Title: TNS3 Tensin-3 in Homo sapiens [Q68CZ2] (entries 1 to 292 of 876)

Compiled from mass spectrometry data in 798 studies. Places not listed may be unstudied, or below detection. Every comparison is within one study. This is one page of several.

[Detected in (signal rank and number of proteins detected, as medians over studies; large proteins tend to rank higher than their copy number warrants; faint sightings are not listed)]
- THP-1 macrophages (Homo sapiens with Vaccinia virus)  #190 of 7200 (1 study)
- JJN-3 cells  #370 of 8400 (1 study)
- A549-hACE2 cells  #330 of 6700 (1 study)
- A549-hACE2 cells (Homo sapiens with Severe acute respiratory syndrome coronavirus 2)  #340 of 6700 (1 study)
- A549 cells (Homo sapiens with Simian adenovirus Y25 with Severe acute respiratory syndrome coronavirus 2)  #330 of 6400 (1 study)
- MD55A3 cells  #400 of 7700 (1 study)
- HFFF2 cells  #400 of 6700 (1 study)
- H4 cells  #360 of 5100 (1 study)
- mesangial cells  #430 of 6800 (1 study)
- glomeruli  #220 of 1600 (3 studies, 220 to 400)
- BT40 cells  #390 of 4600 (1 study)
- circulating osteoprogenitor cells  #310 of 2900 (1 study)
- DKFZ-BT40 cells  #450 of 5600 (1 study)
- glomerulus  #250 of 1600 (6 studies, 120 to 510)
- A549 cells (Homo sapiens with Severe acute respiratory syndrome coronavirus 2)  #400 of 4100 (4 studies, 250 to 1000)
- fibroblasts (Homo sapiens with Murine respirovirus)  #540 of 7300 (1 study)
- HFFF-TERT fibroblasts  #540 of 6900 (2 studies, 420 to 660)
- NCI-H929 cells  #640 of 8500 (1 study)
- pleura  #530 of 5500 (1 study)
- HFFF-TERT fibroblasts (Homo sapiens with Vaccinia virus)  #600 of 6900 (2 studies, 450 to 740)
- iPSC-derived retinal pigment epithelium  #620 of 7600 (1 study)
- SW620 cells  #520 of 5000 (6 studies, 350 to 1300)
- A-498 cells  #660 of 7400 (1 study)
- U251 cells  #580 of 5400 (3 studies, 450 to 1200)
- A549 cells (Homo sapiens with Influenza B virus)  #590 of 5300 (1 study)
- articular chondrocytes  #690 of 7200 (1 study)
- THP-1 cells (Homo sapiens with Mycobacterium marinum)  #470 of 3100 (1 study)
- SCaBER cells  #650 of 5400 (1 study)
- SUIT-2 cells  #450 of 2500 (1 study)
- Hep3B2.1-7 cells  #740 of 6600 (1 study)
- fibroblasts (Homo sapiens with human cytomegalovirus)  #740 of 6600 (1 study)
- cholangiocytes  #790 of 7500 (1 study)
- HFFF-TERT fibroblasts (Homo sapiens with Human betaherpesvirus 5)  #780 of 7000 (2 studies, 420 to 1100)
- PNT1A cells  #690 of 5300 (1 study)
- MKN45 cells  #480 of 2400 (1 study)
- SW480 and SW620 cells  #590 of 3700 (1 study)
- cancer-associated fibroblasts  #800 of 6700 (2 studies, 680 to 930)
- TIG-3 cells  #810 of 6700 (1 study)
- MRC-5 cells (Homo sapiens with Simian adenovirus Y25 with Severe acute respiratory syndrome coronavirus 2)  #780 of 5900 (1 study)
- renal proximal tubular epithelial cells (Homo sapiens with BK polyomavirus)  #900 of 7500 (1 study)
- A549 cells  #820 of 6200 (30 studies, middle half 660 to 1400)
- VL-17A cells  #820 of 6100 (1 study)
- renal proximal tubular epithelial cells  #930 of 7500 (1 study)
- LM2 cells  #930 of 7400 (1 study)
- THP-1 macrophages  #760 of 4900 (9 studies, middle half 500 to 1200)
- pancreatic cancer cell lines  #660 of 3500 (1 study)
- naive pluripotent stem cells  #730 of 4300 (1 study)
- macrophages  #700 of 3600 (2 studies, 560 to 840)
- microglia  #990 of 7200 (1 study)
- BT-20 cells  #910 of 6000 (2 studies, 500 to 1300)
- spleen  #670 of 3200 (1 study)
- A549-ACE2 cells (Homo sapiens with Severe acute respiratory syndrome-related coronavirus)  #900 of 5700 (1 study)
- HCCLM3 cells  #920 of 5800 (1 study)
- cartilage chondrocytes  #670 of 3100 (1 study)
- GAMG cells  #1000 of 7000 (2 studies, 970 to 1100)
- A549-ACE2 cells (Homo sapiens with Severe acute respiratory syndrome coronavirus 2)  #920 of 5700 (3 studies, 900 to 2800)
- kidney tubular epithelial cells  #1200 of 9200 (1 study)
- SUIT-2.028 cells  #520 of 1700 (1 study)
- MM.1S cells  #950 of 5600 (8 studies, middle half 790 to 1100)
- skeletal muscle myotubes  #720 of 3300 (1 study)
- SNU-423 cells  #1000 of 6600 (1 study)
- dental pulp stem cells  #860 of 4400 (1 study)
- A549-ACE2 cells  #990 of 5700 (3 studies, 900 to 3100)
- tumor  #1100 of 6200 (1 study)
- Panc-1 cells  #1000 of 5900 (7 studies, 390 to 2000)
- LP-1 cells  #1200 of 8100 (1 study)
- appendix  #610 of 2000 (1 study)
- DKFZ-BT66 cells  #1000 of 5700 (1 study)
- iPSC-derived macrophages  #920 of 4500 (4 studies, 610 to 1400)
- placental villi  #790 of 3200 (1 study)
- cancer cell lines  #1100 of 6600 (1 study)
- lentoid bodies  #1300 of 8700 (1 study)
- hTERT RPE-1 cells  #1200 of 7100 (3 studies, 450 to 1800)
- lung microvascular endothelial cells  #980 of 4600 (1 study)
- low-grade serous ovarian carcinoma cell lines  #1100 of 5500 (1 study)
- ovarian clear cell carcinoma cells  #1100 of 6100 (1 study)
- HFFF-TERT fibroblasts (Homo sapiens with human cytomegalovirus)  #1100 of 5800 (1 study)
- monocyte-derived macrophages  #910 of 3900 (10 studies, middle half 580 to 1100)
- tumor-associated macrophages  #1000 of 4700 (2 studies, 290 to 1700)
- SW1990 cells  #1200 of 7000 (1 study)
- vestibular schwannoma  #340 of 530 (1 study)
- placental villi (Homo sapiens with Zika virus)  #840 of 3200 (1 study)
- A375R cells  #1100 of 5600 (1 study)
- A549 cells (Homo sapiens with Influenza A virus)  #1300 of 7100 (4 studies, 510 to 1900)
- trophectoderm stem cells  #830 of 3000 (1 study)
- Tig120 fibroblasts  #900 of 3500 (1 study)
- fibroblasts (Homo sapiens with Human betaherpesvirus 5)  #1300 of 6900 (1 study)
- HCA2 fibroblasts  #700 of 2000 (1 study)
- EBC-1 cells  #1300 of 7100 (1 study)
- HaCaT cells (Homo sapiens with Human alphaherpesvirus 1)  #1200 of 5800 (1 study)
- giant cell tumor of bone cells  #1300 of 7000 (1 study)
- MRC-5 cells  #1100 of 4700 (2 studies, 680 to 1500)
- AGS cells  #1300 of 6400 (2 studies, 310 to 2300)
- U1 cells (Homo sapiens with Human immunodeficiency virus 1)  #1300 of 6400 (1 study)
- C-28/I2 cells  #1000 of 3800 (1 study)
- SU.86.86 cells  #1500 of 7900 (1 study)
- ABC-1 cells  #960 of 3300 (1 study)
- synovial membrane  #1400 of 7000 (1 study)
- RPE1 cells  #1000 of 3800 (4 studies, 790 to 1300)
- foreskin fibroblasts  #1200 of 4900 (2 studies, 630 to 1700)
- AsPC-1 cells  #1200 of 5300 (2 studies, 1200 to 1300)
- ARPE-19 cells  #1400 of 6600 (2 studies, 1200 to 1600)
- MFM223 and MDA-MB-231 cells  #1400 of 6900 (1 study)
- cultured breast cell line  #1400 of 6900 (1 study)
- iPSC-derived astrocytes (Homo sapiens with JC polyomavirus)  #1500 of 7600 (1 study)
- WM239A cells  #1500 of 7200 (1 study)
- bone marrow plasma cells  #1200 of 4900 (2 studies, 880 to 1600)
- pancreatic tumor  #1500 of 7600 (3 studies, 1300 to 1700)
- kidney tubulointerstitium  #1500 of 6800 (1 study)
- A549 cells (Homo sapiens with Human adenovirus C serotype 5)  #1300 of 5600 (1 study)
- HFFF2 cells (Homo sapiens with Human betaherpesvirus 5)  #1500 of 6800 (1 study)
- BJ-5ta cells  #1400 of 6400 (1 study)
- BEAS-2B cells  #1300 of 5100 (2 studies, 910 to 1700)
- seminal vesicle  #780 of 1800 (1 study)
- kidney cortex  #1000 of 3100 (3 studies, 530 to 1800)
- pancreatic cancer cells  #1500 of 7000 (2 studies, 1500 to 1600)
- LN-229 cells  #830 of 2000 (2 studies, 720 to 950)
- lung tumor  #1300 of 4700 (5 studies, 530 to 2700)
- OCI-Ly1 cells  #1700 of 7900 (1 study)
- HaCaT cells  #1300 of 4900 (6 studies, 1200 to 2000)
- SCC61 cells  #1100 of 3300 (1 study)
- retinal pigment epithelium  #1600 of 7100 (1 study)
- fibroblasts  #1600 of 7000 (4 studies, 530 to 3800)
- low-grade serous ovarian cancer cells  #1100 of 3400 (1 study)
- PANC-1 and stellate cell co-culture  #910 of 2200 (1 study)
- KGN cells  #1200 of 4100 (3 studies, 1100 to 2400)
- cardiac fibroblasts  #960 of 2400 (1 study)
- cervical squamous cell carcinoma cells  #1500 of 6300 (1 study)
- kidney tubules  #1400 of 5000 (1 study)
- pancreatic neuroendocrine neoplasm  #1600 of 7000 (1 study)
- synovial fibroblasts  #1500 of 6000 (1 study)
- iPSC-derived astrocytes  #1600 of 6900 (3 studies, 1600 to 3100)
- LX-2 cells  #1700 of 7300 (2 studies, 1500 to 1900)
- urothelial cells (Homo sapiens with BK polyomavirus)  #1700 of 7500 (1 study)
- keratinocytes  #1300 of 4000 (2 studies, 760 to 1700)
- urothelial cells  #1700 of 7500 (1 study)
- MDA-MB-468 cells  #1500 of 5600 (5 studies, 850 to 2100)
- head and neck squamous cell carcinoma tumor  #1900 of 9200 (1 study)
- cytotrophoblast progenitor cells  #1100 of 2900 (1 study)
- HLE-B3 cells  #1400 of 4600 (1 study)
- kidney  #1300 of 3900 (5 studies, 1000 to 2100)
- SNU-387 cells  #1600 of 6300 (2 studies, 1500 to 1800)
- BT-549 cells  #1600 of 5900 (4 studies, 980 to 3100)
- SUM159PT cells  #1500 of 5600 (5 studies, 790 to 3500)
- mesenchymal stem cells  #1600 of 6300 (3 studies, 1600 to 2200)
- HFF-1 cells  #1400 of 4700 (4 studies, 860 to 2400)
- Caco-2 cells (Homo sapiens with Severe acute respiratory syndrome coronavirus 2)  #1500 of 5100 (4 studies, 1100 to 1800)
- MIA PaCa-2 cells  #1600 of 6100 (8 studies, middle half 930 to 2200)
- NCI-H292 cells  #1600 of 6000 (1 study)
- OECM-1 cells  #1700 of 6700 (1 study)
- DAOY cells  #1600 of 5900 (2 studies, 1200 to 2000)
- dermal fibroblasts  #1600 of 5700 (9 studies, middle half 1200 to 1800)
- ovarian tumor  #1800 of 7300 (3 studies, 1500 to 2200)
- infrarenal aorta  #1000 of 2300 (1 study)
- exocrine pancreas parenchyma  #1100 of 2500 (1 study)
- Hs 578T cells  #1600 of 5600 (2 studies, 620 to 2600)
- metastatic pancreatic ductal adenocarcinoma tumor  #1800 of 7000 (1 study)
- NCI-H1568 cells  #1800 of 7200 (1 study)
- HFF-1 cells (Homo sapiens with Monkeypox virus)  #1200 of 3000 (1 study)
- iPSC-derived midbrain progenitor cells  #1800 of 6700 (1 study)
- SK-N-SH cells (Homo sapiens with Severe acute respiratory syndrome coronavirus 2)  #1500 of 4600 (1 study)
- placenta  #1100 of 2500 (1 study)
- RPMI-8226 cells  #1700 of 6200 (2 studies, 1600 to 1800)
- tonsil  #1500 of 5000 (1 study)
- NCI-H1650 cells  #1300 of 3300 (1 study)
- SK-HEP-1 cells  #1300 of 3600 (1 study)
- myotubes  #1300 of 3500 (2 studies, 800 to 1800)
- bone marrow mesenchymal stromal cells  #1500 of 4800 (2 studies, 790 to 2300)
- myoblasts  #1200 of 2700 (2 studies, 620 to 1700)
- HepAD38 cells  #1500 of 4400 (1 study)
- HFE cells  #940 of 1700 (1 study)
- Huh7 cells (Homo sapiens with MERS coronavirus)  #1900 of 6900 (1 study)
- pericytes  #1900 of 6500 (1 study)
- HFE145 cells  #1100 of 2400 (1 study)
- T24 cells  #2000 of 7700 (2 studies, 2000 to 2100)
- HFF-1 cells (Homo sapiens with Human betaherpesvirus 5)  #1600 of 5100 (1 study)
- MKN cells  #1100 of 2200 (1 study)
- colon  #1600 of 4600 (4 studies, 710 to 2500)
- Huh7 cells (Homo sapiens with SARS coronavirus)  #1900 of 6500 (1 study)
- lung  #1400 of 3400 (9 studies, middle half 1200 to 1800)
- monocytes  #1400 of 3400 (2 studies, 700 to 2000)
- iPSC-derived podocytes  #1400 of 3400 (1 study)
- mammary xenograft tumor (Homo sapiens with Mus musculus)  #2100 of 8100 (1 study)
- UPMD2 cells  #1300 of 3200 (1 study)
- placenta barrier model  #2000 of 7000 (1 study)
- PC-3 cells  #1800 of 5800 (10 studies, middle half 1400 to 2300)
- 143B cells  #1600 of 4500 (1 study)
- Caco-2 cells  #1700 of 4900 (6 studies, 1500 to 2300)
- H226 cells  #1300 of 3100 (1 study)
- CHME3 cells  #1500 of 3800 (1 study)
- NCI-H1975 cells  #1800 of 5500 (2 studies, 1100 to 2500)
- H292 cells  #980 of 1700 (1 study)
- ovary  #1400 of 3600 (2 studies, 1200 to 1700)
- liver metastasis  #2000 of 7000 (1 study)
- THP-1 cells  #1700 of 5000 (16 studies, middle half 950 to 2300)
- 1BR3-hTERT cells  #2100 of 7400 (1 study)
- epithelial cells  #1300 of 2900 (1 study)
- U937 cells  #1800 of 5400 (6 studies, 940 to 2100)
- subcutaneous adipose tissue  #1700 of 4800 (2 studies, 1000 to 2300)
- granulosa cells  #1600 of 4000 (4 studies, 1400 to 2100)
- Burkitt lymphoma tumor  #1700 of 4900 (1 study)
- iPSC-derived myoblasts  #1900 of 5700 (1 study)
- CD34+ hematopoietic stem/progenitor cells  #2100 of 7000 (1 study)
- carotid artery  #1200 of 2200 (1 study)
- glioblastoma cells  #2100 of 7200 (3 studies, 1200 to 3500)
- trophoblast stem cells  #1800 of 5200 (2 studies, 1400 to 2200)
- hepatic stellate cells  #2000 of 6400 (1 study)
- luminal progenitor cells  #1900 of 5800 (1 study)
- HEL cells  #1900 of 5500 (1 study)
- pericytes (Homo sapiens with Severe acute respiratory syndrome coronavirus 2)  #2000 of 6500 (1 study)
- sonicate fluid  #1300 of 2700 (1 study)
- right atrium  #1800 of 5200 (2 studies, 1800 to 1900)
- OCI-AML2 cells  #1800 of 5200 (2 studies, 1400 to 2300)
- MDA-MB-231 cells  #1700 of 4700 (32 studies, middle half 1300 to 2200)
- Capan-2 cells  #1800 of 4900 (1 study)
- MO3.13 cells  #1400 of 3200 (1 study)
- left atrium  #1900 of 5300 (1 study)
- OCI-AML5 cells  #2000 of 5900 (1 study)
- glioma stem cells  #2400 of 8500 (2 studies, 2300 to 2500)
- THP-1 cells (Homo sapiens with Semliki Forest virus)  #1800 of 4900 (1 study)
- RD cells  #2300 of 7700 (2 studies, 1700 to 2800)
- OPM-2 cells  #2400 of 8100 (1 study)
- EOL-1 cells  #2000 of 5900 (1 study)
- pancreatic stellate cells  #1700 of 4200 (1 study)
- HepG2 cells  #2200 of 6700 (17 studies, middle half 1400 to 2400)
- pericytes (Homo sapiens with Human immunodeficiency virus 1 with Severe acute respiratory syndrome coronavirus 2)  #2100 of 6500 (1 study)
- carotid atherosclerotic plaque  #1800 of 4400 (1 study)
- valve interstitial cells  #2300 of 7600 (1 study)
- U2OS cells  #2200 of 6500 (14 studies, middle half 1900 to 2600)
- HAP1 cells  #2300 of 7100 (9 studies, middle half 2100 to 2400)
- pancreatic stroma  #1200 of 2000 (1 study)
- SKM-1 cells  #2100 of 6000 (1 study)
- Huh7 cells (Homo sapiens with Severe acute respiratory syndrome coronavirus 2)  #2100 of 5900 (2 studies, 1200 to 3000)
- olfactory mucosa  #1600 of 3300 (1 study)
- HPAC cells  #2100 of 6100 (1 study)
- high-grade glioma  #1900 of 4600 (1 study)
- mature monocyte-derived dendritic cells (Homo sapiens with human herpesvirus 1)  #1700 of 3800 (1 study)
- substantia nigra  #2000 of 5000 (2 studies, 1900 to 2000)
- MEL202 R625G-DEG cells  #2500 of 7900 (1 study)
- SCC13 cells  #1800 of 4400 (1 study)
- bronchoalveolar lavage fluid  #1900 of 4600 (1 study)
- mature monocyte-derived dendritic cells (Homo sapiens with human herpesvirus 2)  #1700 of 3800 (1 study)
- Ishikawa cells  #2000 of 5400 (2 studies, 1600 to 2500)
- urinary bladder  #1900 of 4600 (1 study)
- KG-1 cells  #2200 of 6000 (1 study)
- KG-1a cells  #2200 of 6000 (1 study)
- LPS141 cells  #2300 of 6600 (1 study)
- liver spheroids  #2200 of 5900 (1 study)
- adrenal gland  #2200 of 6300 (3 studies, 1100 to 3400)
- CHP-212 cells  #1200 of 1900 (1 study)
- Purkinje cells  #1700 of 3400 (1 study)
- SW48 cells  #1600 of 3400 (1 study)
- gingival fibroblasts (Homo sapiens with Human alphaherpesvirus 1)  #2000 of 5200 (1 study)
- skin  #2000 of 5000 (4 studies, 940 to 3200)
- H1792 cells  #1500 of 2900 (1 study)
- T47D cells  #2200 of 5700 (4 studies, 1400 to 3600)
- A375 cells  #2200 of 6000 (12 studies, middle half 1900 to 2800)
- MDA-MB-231-LM2 cells  #2200 of 5600 (1 study)
- testis  #1300 of 2000 (1 study)
- LS180 cells  #3000 of 11000 (1 study)
- colon cancer cells  #2300 of 6100 (1 study)
- iPSC-derived cardioids  #2000 of 4600 (1 study)
- EA.hy926 cells  #2600 of 7900 (2 studies, 2000 to 3200)
- AMO-1 cells  #2100 of 5300 (1 study)
- exocrine pancreas  #2300 of 5800 (2 studies, 2100 to 2400)
- olfactory bulb  #1700 of 3300 (1 study)
- Hs 766T cells  #1500 of 2700 (1 study)
- motor cortex  #1600 of 3000 (1 study)
- osteoblasts  #2500 of 7100 (1 study)
- HPAF-II cells  #2100 of 4900 (1 study)
- Calu-3 cells (Homo sapiens with Severe acute respiratory syndrome coronavirus 2)  #2600 of 7400 (4 studies, 1800 to 2800)
- SK-MEL-28 cells  #3100 of 11000 (1 study)
- thoracic aorta  #2500 of 6800 (1 study)
- meibomian gland carcinoma cells  #1800 of 3800 (1 study)
- NUGC cells  #1400 of 2200 (1 study)
- HBEC3-KT cells  #2100 of 4600 (1 study)
- iPSC-derived microglia  #2100 of 4800 (4 studies, 680 to 2700)
- olfactory neuroepithelial cells  #1600 of 2900 (1 study)
- cerebellum  #1900 of 3700 (3 studies, 1500 to 2200)
- prostate cancer organoids  #2600 of 7100 (1 study)
- frontal cortex  #2200 of 5300 (2 studies, 2100 to 2400)
- KYSE-270 cells  #2800 of 8300 (1 study)
- monocyte-derived mature dendritic cells (Homo sapiens with Human alphaherpesvirus 1)  #1900 of 3900 (1 study)
- MOLM-13 cells  #2700 of 7600 (2 studies)
- bladder cancer cell lines  #2200 of 4900 (1 study)
- HUVEC-CS cells  #2400 of 5900 (1 study)
- colorectal tumor  #2200 of 5100 (4 studies, 1700 to 2600)
- Calu-3 cells  #2700 of 7400 (2 studies, 2600 to 2800)
- OVCAR-3 cells  #2900 of 8700 (2 studies, 2600 to 3200)
- OCI cells  #1700 of 2900 (1 study)
- myoblasts (Homo sapiens with Zika virus)  #1800 of 3300 (1 study)
- cultured cancer cells  #2900 of 8300 (1 study)